**DG 38:6**

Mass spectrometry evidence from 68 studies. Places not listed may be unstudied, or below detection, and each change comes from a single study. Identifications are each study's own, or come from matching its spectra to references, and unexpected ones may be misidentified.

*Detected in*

blood plasma (Homo sapiens) | 12 studies
liver (Mus musculus) | 8 studies
blood serum (Homo sapiens) | 5 studies
retina (Mus musculus) | 3 studies
sciatic nerve (Mus musculus) | 3 studies
blood plasma (Mus musculus) | 3 studies
blood serum (Mus musculus) | 3 studies
blood plasma (Rattus norvegicus) | 3 studies
Huh-7 Lok cells (Homo sapiens) | 2 studies
subcutaneous adipose tissue (Homo sapiens) | 2 studies
liver (Homo sapiens) | 2 studies
kidney (Mus musculus) | 2 studies
skeletal muscle (Mus musculus) | 2 studies
cerebral cortex (Mus musculus) | 2 studies
eggs (Aedes albopictus) | 1 study
duodenum (Canis lupus familiaris) | 1 study
ileum (Canis lupus familiaris) | 1 study
Huh7 cells (Homo sapiens) | 1 study
GSC 8-11 cells (Homo sapiens) | 1 study
pancreatic cyst fluid (Homo sapiens) | 1 study
skeletal muscle (Homo sapiens) | 1 study
muscle (Homo sapiens) | 1 study
visceral adipose tissue (Homo sapiens) | 1 study
jejunum lumen (Homo sapiens) | 1 study
prostate (Homo sapiens) | 1 study
hepatocytes (Homo sapiens) | 1 study
stool (Homo sapiens) | 1 study
aortic valve (Homo sapiens) | 1 study
frontal cortex (Homo sapiens) | 1 study
Hep3B cells (Homo sapiens) | 1 study
glioblastoma stem cells (Homo sapiens) | 1 study
juvenile whole animal (Metacarcinus magister) | 1 study
proximal small intestine (Mus musculus) | 1 study
distal small intestine (Mus musculus) | 1 study
dorsal root ganglion (Mus musculus) | 1 study
macrophages (Mus musculus) | 1 study
epididymal adipose tissue (Mus musculus) | 1 study
cecum (Mus musculus) | 1 study
cecum (Mus musculus with Bacteroides thetaiotaomicron) | 1 study
lung airways (Mus musculus) | 1 study
blood serum (Mus musculus with Toxoplasma gondii) | 1 study
heart (Mus musculus) | 1 study
feces (Mus musculus) | 1 study
cerebrum (Mus musculus) | 1 study
supraspinatus muscle (Rattus norvegicus) | 1 study
distal colon (Rattus norvegicus) | 1 study
colon (Rattus norvegicus) | 1 study
intestinal neoplasm (Rattus norvegicus) | 1 study

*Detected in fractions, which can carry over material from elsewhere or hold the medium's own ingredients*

corpus luteum, lipid droplets (Bos taurus) | 1 study
frontal cortex, extracellular vesicles (Homo sapiens) | 1 study

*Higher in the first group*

calcific vs mildly diseased section — tricuspid aortic valve tissue from female patients with fibro-calcific aortic valve disease — 2.3× (n=6)
calcific vs mildly diseased section — tricuspid aortic valve tissue from male patients with fibro-calcific aortic valve disease — 2.2× (n=8)
calcific vs mildly diseased section — bicuspid aortic valve tissue from female patients with fibro-calcific aortic valve disease — 3.7× (n=4)
calcific vs mildly diseased section — bicuspid aortic valve tissue from male patients with fibro-calcific aortic valve disease — 3.3× (n=4)
db/db diabetic vs db/m control — blood plasma of mice — 5.6× (n=5)
high-fat diet vs control diet, at 24 weeks — blood plasma of male C57BL/6 mice — 1.6× (n=8)
high-fat diet vs low-fat control diet, before meal — blood plasma of rats fed a high-fat diet vs blood plasma of rats fed a low-fat control diet — 2.1× (n=10)
TgLC vs TgL mice after tamoxifen, both fasted — serum of adult mice — 2.5× (n=4)
high fat diet vs control diet, in Chchd10 S55L mutant mice — serum of 250-day-old female mice — 4× (n=6)
fish oil vs control — colon of rats — 3.1× (n=3)
fish oil vs no fish oil, both with AOM — colon of rats — 3.2× (n=3)
fish oil vs no fish oil, without tumor — distal colon of rats — 3.5× (n=3)
high-fat diet vs control diet, at 24 weeks — dorsal root ganglia of male C57BL/6 mice — 2.6× (n=10)
CMPD1 (25 µM, 14 days) persister cells vs untreated parent cells — human RKI1 patient-derived glioblastoma stem cells — 3× (n=3)

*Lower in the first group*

resistant starch diet vs control starch diet — blood plasma of rats — 1.5× (n=7)
after meal vs before meal, high-fat diet — blood plasma of rats fed a high-fat diet — 1.9× (n=10)
myriocin vs no myriocin, both on trans-unsaturated high-fat diet — blood plasma of Ldlr-/- mice fed a high-fat diet enriched in trans unsaturated fatty acids — 11× (n=10)
trans vs cis unsaturated high-fat diet — blood plasma of Ldlr-/- mice fed a high-fat diet enriched in trans unsaturated fatty acids vs blood plasma of Ldlr-/- mice fed a high-fat diet enriched in cis unsaturated fatty acids — 2.1× (n=10)
diet reversal to 10% fat vs continued high-fat diet, at 24 weeks — dorsal root ganglia of male C57BL/6 mice — 2.5× (n=10)
aged (112 weeks) vs young (8 weeks) — liver of male C57BL/6J mice — 1.9× (n=5)
myriocin vs no myriocin, both on trans-fatty-acid high-fat diet — liver of Ldlr-/- mice — 2.7× (n=10)
trans-fatty-acid vs cis-fatty-acid high-fat diet — liver of Ldlr-/- mice — 2.2× (n=10)
db/db diabetic vs db/m control — retina of mice — 1.5× (n=10)